# NCU05974 – Glycosidase, Neurospora crassa

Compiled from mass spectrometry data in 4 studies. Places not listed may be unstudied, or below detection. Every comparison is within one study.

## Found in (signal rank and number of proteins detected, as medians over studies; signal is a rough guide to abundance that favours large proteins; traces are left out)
* mycelium	no. 670 of 3600 (1 study)
* conidia	no. 1200 of 3600 (1 study)
* cultured cells	no. 1300 of 3200 (2 studies, 1200 to 1400)

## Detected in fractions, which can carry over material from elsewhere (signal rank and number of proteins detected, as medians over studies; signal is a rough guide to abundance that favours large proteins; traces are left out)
* cultured cells, secretome	no. 5 of 30 (1 study)